Cavia porcellus FOLH1, Uncharacterized protein

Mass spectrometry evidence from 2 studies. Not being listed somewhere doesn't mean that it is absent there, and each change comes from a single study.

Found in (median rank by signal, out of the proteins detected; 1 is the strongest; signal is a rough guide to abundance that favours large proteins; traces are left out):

- sclera  rank 220 of 6100 (1 study)
- choroid  rank 300 of 6700 (1 study)
- cochlea  rank 190 of 1300 (1 study)
- retina  rank 3400 of 6600 (1 study)